== Danio rerio mcm6, DNA replication licensing factor MCM6 ==

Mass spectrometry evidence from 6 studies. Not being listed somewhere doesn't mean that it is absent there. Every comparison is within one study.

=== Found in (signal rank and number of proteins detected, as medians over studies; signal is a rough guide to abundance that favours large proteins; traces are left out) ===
* embryo: rank 400 of 1500 (1 study)
* PAC2 cells: rank 870 of 6400 (1 study)
* testis: rank 380 of 1100 (1 study)
* endothelial cells: rank 700 of 2000 (1 study)
* larva: rank 800 of 1300 (1 study)
* larval trunk: rank 1700 of 5700 (1 study)

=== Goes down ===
* zebrafish PAC2 embryonic cell line cultured cells | day 14 (stationary phase) vs day 8 (exponential phase) | 1.7× (n=4)
* zebrafish PAC2 embryonic cell line cultured cells | day 28 (late stationary phase) vs day 4 (early exponential phase) | 4.4× (n=3)
* zebrafish PAC2 embryonic cell line cultured cells | day 18 (early stationary phase) vs day 7 (mid-exponential phase) | 4.1× (n=3)